# col11a1b – Collagen type XI alpha-1b in Danio rerio [D6MUD3]

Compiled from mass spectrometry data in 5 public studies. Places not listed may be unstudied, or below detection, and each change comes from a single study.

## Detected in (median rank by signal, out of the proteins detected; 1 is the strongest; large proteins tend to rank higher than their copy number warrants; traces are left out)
embryo; rank 900 of 4600 (2 studies, 820 to 970)
larval trunk; rank 2400 of 6800 (1 study)
larva; rank 2600 of 6000 (1 study)

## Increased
day 14 (stationary phase) vs day 8 (exponential phase) — zebrafish PAC2 embryonic cell line cultured cells — 4.6-fold (n=4)
day 28 (late stationary phase) vs day 4 (early exponential phase) — zebrafish PAC2 embryonic cell line cultured cells — 7.9-fold (n=3)
day 18 (early stationary phase) vs day 7 (mid-exponential phase) — zebrafish PAC2 embryonic cell line cultured cells — 3.9-fold (n=3)